== NAC-A/B domain-containing protein (LOC100791967), Glycine max ==

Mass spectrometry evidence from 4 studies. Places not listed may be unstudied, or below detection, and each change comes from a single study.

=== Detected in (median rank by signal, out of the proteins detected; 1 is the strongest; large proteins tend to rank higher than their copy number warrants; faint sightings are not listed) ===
- radicle	no. 410 of 3100 (1 study)
- root	no. 1200 of 5500 (1 study)
- miso (microbial community with Glycine max)	no. 820 of 1200 (1 study)
- leaf	no. 1100 of 1900 (1 study)